**Holliday junction branch migration complex subunit RuvA (ruvA) in Streptococcus pneumoniae**

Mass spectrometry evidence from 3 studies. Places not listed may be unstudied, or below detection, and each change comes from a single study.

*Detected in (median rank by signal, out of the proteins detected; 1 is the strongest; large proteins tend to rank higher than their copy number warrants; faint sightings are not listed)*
cultured cells; #570 of 1100 (3 studies, 560 to 670)

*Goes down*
in vivo-mimicking metal medium (IVM-CDM) vs standard CDM — Streptococcus pneumoniae strain BHN100 cultured to exponential phase — 2x (n=3)
in vivo-mimicking metal medium (IVM-CDM) vs standard CDM — Streptococcus pneumoniae strain BHN418 cultured to exponential phase — 2.8x (n=3)